**Red blood cell metabolites in iron-loaded mice 4 days after 9 Gy gamma irradiation versus no irradiation**

Iron overload was induced in mice with intravenous iron dextran, 50 mg in total over two weeks, before exposure to 9 Gy of caesium-137 gamma radiation split into two fractions, or no irradiation. Blood was collected by cardiac puncture four days after irradiation, and red cell metabolites were measured by LC-MS in negative ion mode.

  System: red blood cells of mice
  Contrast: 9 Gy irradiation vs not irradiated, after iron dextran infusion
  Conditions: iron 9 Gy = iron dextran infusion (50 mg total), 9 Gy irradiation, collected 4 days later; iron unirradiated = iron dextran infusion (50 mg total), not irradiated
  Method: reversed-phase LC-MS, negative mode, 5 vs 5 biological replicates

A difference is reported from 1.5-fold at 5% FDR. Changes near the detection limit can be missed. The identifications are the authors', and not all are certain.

Of 94 compounds tested, none was higher and 2 lower in “iron 9 Gy” than in “iron unirradiated”.

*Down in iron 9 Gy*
metabolite,factor
Phosphoethanolamine,2.7x
N-Acetylneuraminic acid,1.9x

Phosphoethanolamine, a phospholipid precursor, and N-acetylneuraminic acid (sialic acid) are both lower after irradiation.